Title: LOC100284052 (Delta-aminolevulinic acid dehydratase), Zea mays

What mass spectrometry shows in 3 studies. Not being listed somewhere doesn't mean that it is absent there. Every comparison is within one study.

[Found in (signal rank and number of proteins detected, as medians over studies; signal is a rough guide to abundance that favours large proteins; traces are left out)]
- leaf	no. 750 of 1500 (2 studies, 480 to 1000)
- root	no. 1200 of 2200 (1 study)

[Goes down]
- leaves of popcorn inbred line P2 (high nitrogen use efficiency) at V6 stage; low nitrogen (10% N) vs high nitrogen (100% N): 2.2-fold (n=3)
- leaves of popcorn inbred line L80 (low nitrogen use efficiency) at V6 stage; low nitrogen (10% N) vs high nitrogen (100% N): 2-fold (n=3)